== rpoB – DNA-directed RNA polymerase subunit beta in Staphylococcus aureus [P47768] ==

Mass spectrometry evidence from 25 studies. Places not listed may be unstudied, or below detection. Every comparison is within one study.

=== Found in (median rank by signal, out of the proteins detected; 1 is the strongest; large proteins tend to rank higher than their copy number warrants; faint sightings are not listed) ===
- cultured cells: no. 82 of 1300 (22 studies, middle half 32 to 110)

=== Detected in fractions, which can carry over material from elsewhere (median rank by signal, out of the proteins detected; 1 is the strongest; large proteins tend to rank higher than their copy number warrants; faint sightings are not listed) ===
- cultured cells, insoluble fraction: no. 8 of 600 (1 study)
- cultured cells, cytoplasm: no. 11 of 730 (1 study)
- cultured cells, cell surface: no. 77 of 660 (2 studies, 55 to 99)
- cultured cells, culture medium: no. 120 of 1000 (2 studies, 79 to 170)

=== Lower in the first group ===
- 6 h vs 3 h of growth, in secreted proteins from Staphylococcus aureus USA300 LAC cultures grown in TSB: 2.4x (n=4)
- 16 h vs 3 h of growth, in secreted proteins from Staphylococcus aureus USA300 LAC cultures grown in TSB: 7.8x (n=4)
- growth in milk vs growth on BHI, in Staphylococcus aureus JE2 (MRSA) cultures grown on agar: 1.6x (n=5)